== dsbD1, Thiol:disulfide interchange protein DsbD 1 in Pseudomonas aeruginosa ==

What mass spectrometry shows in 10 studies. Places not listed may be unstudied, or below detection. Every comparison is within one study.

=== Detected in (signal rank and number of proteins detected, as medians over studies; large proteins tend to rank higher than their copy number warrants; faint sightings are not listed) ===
cultured cells (Pseudomonas aeruginosa with Pseudomonas phage WCHPA-P1); no. 1000 of 3400 (1 study)
cultured cells (Pseudomonas aeruginosa with Pseudomonas phage phiKZ); no. 1600 of 3000 (2 studies, 1500 to 1700)
cultured cells; no. 1700 of 3300 (7 studies, 1100 to 2200)

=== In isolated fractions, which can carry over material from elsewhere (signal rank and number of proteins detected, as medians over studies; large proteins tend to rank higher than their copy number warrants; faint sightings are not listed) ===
cultured cells, membranes; no. 920 of 3600 (1 study)

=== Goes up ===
carbenicillin (4 h) vs untreated 4 h control, in Pseudomonas aeruginosa clinical isolate LESB58 grown in cation-adjusted Mueller-Hinton broth: 3x (n=4)